**Proline and arginine rich end leucine rich repeat protein (PRELP) in Gallus gallus [A0A1D5PAN0]**

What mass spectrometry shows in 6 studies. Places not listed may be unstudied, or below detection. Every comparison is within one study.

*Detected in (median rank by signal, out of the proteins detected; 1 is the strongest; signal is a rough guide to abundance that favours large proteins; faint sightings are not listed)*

- breast muscle  #180 of 840 (2 studies, 160 to 200)
- bursa of Fabricius (Gallus gallus with Reticuloendotheliosis virus)  #1200 of 5600 (1 study)
- liver  #1300 of 5300 (1 study)
- brain  #3000 of 6300 (1 study)

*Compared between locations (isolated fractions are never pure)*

- migrasomes (collagen) vs cell body — Gallus gallus embryo cells — 3x lower (n=3)
- migrasomes (trypsin) vs cell body — Gallus gallus embryo cells — 1.6x lower (n=2)